Title: grx1 (Glutaredoxin-1), Schizosaccharomyces pombe [O36032]

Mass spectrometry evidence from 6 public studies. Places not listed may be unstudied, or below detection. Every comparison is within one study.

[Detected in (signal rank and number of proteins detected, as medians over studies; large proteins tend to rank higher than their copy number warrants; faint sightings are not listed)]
- cultured cells — #360 of 1800 (4 studies, 200 to 660)

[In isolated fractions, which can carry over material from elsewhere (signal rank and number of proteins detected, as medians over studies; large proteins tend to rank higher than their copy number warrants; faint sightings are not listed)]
- cultured cells, culture medium — #62 of 2800 (1 study)

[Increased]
- Schizosaccharomyces pombe whole-cell lysates; phosphate-free medium for 4 h vs before starvation: 1.5x
- Schizosaccharomyces pombe whole-cell lysates; phosphate-free medium for 8 h vs before starvation: 2x
- Schizosaccharomyces pombe whole-cell lysates; phosphate-free medium for 12 h vs before starvation: 2.1x
- Schizosaccharomyces pombe whole-cell lysates; phosphate-free medium for 24 h vs before starvation: 2.2x

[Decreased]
- fission yeast p41-nmt1:slp1 cells grown in EMM; thiamine (4 h, slp1 repression) vs 0 h: 1.5x (n=4)
- fission yeast p41-nmt1:slp1 cells grown in EMM; thiamine (5 h, slp1 repression) vs 0 h: 2.1x (n=4)
- fission yeast p41-nmt1:slp1 cells grown in EMM; thiamine (6 h, slp1 repression) vs 0 h: 3.4x (n=4)
- culture medium of Schizosaccharomyces pombe cells grown in defined synthetic medium for 12 h; phosphate starvation for 12 h vs phosphate-replete medium: 2.5x (n=3)